== Outer membrane protein assembly factor BamA (bamA), Bordetella pertussis ==

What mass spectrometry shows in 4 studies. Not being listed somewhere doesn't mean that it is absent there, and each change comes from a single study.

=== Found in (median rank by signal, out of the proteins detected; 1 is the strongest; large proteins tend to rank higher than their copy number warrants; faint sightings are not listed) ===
cultured cells — rank 410 of 1500 (4 studies, 250 to 610)

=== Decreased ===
hfq deletion vs wild type, both in iron-depleted medium, in Bordetella pertussis Tohama I cultured in Steiner-Scholte medium: 1.5-fold (n=4)
iron-depleted vs iron-replete medium, hfq mutant, in Bordetella pertussis Tohama I cultured in Steiner-Scholte medium: 1.6-fold (n=4)